**Pseudomonas aeruginosa chpA – Chemotaxis protein CheA**

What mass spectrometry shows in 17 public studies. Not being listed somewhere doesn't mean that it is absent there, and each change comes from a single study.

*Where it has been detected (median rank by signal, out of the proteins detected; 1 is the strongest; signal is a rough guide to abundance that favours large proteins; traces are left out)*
cultured cells [no. 510 of 2800 (14 studies, middle half 360 to 980)]
cultured cells (Pseudomonas aeruginosa with Pseudomonas phage WCHPA-P1) [no. 590 of 3400 (1 study)]
cultured cells (Pseudomonas aeruginosa with Pseudomonas phage phiKZ) [no. 850 of 3000 (2 studies, 340 to 1400)]
intracellular in epithelial cells (Pseudomonas aeruginosa with Homo sapiens) [no. 1500 of 4200 (1 study)]

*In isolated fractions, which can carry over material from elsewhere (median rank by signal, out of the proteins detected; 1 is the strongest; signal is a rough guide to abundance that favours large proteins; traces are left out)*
cultured cells, polyphosphate granule-enriched pellet [no. 82 of 720 (1 study)]

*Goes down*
lon disruption mutant vs wild type, at 0 min after spectinomycin [Pseudomonas aeruginosa PAO1 cells grown in LB]: 1.5× (n=3)